== 14-3-3 protein epsilon (MGAL_10B065428) in Mytilus galloprovincialis ==

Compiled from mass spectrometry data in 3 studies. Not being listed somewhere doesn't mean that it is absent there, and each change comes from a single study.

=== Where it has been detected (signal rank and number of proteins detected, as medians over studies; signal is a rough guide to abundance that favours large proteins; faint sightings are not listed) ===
• hemocytes; no. 150 of 1100 (1 study)
• gill; no. 390 of 3600 (1 study)
• oocytes; no. 600 of 2700 (1 study)